TP53I11 (Tumor protein p53-inducible protein 11), Sus scrofa

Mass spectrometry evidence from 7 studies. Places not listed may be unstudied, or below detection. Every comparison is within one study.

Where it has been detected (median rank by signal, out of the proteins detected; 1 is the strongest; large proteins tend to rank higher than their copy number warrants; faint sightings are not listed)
glomerulus  no. 560 of 1400 (1 study)
pancreas  no. 1400 of 6900 (1 study)
pituitary gland  no. 2100 of 6400 (1 study)
lung  no. 2400 of 6100 (1 study)
peripheral blood mononuclear cells  no. 1800 of 2800 (1 study)
lung  no. 3200 of 4600 (1 study)
liver  no. 3800 of 5600 (1 study)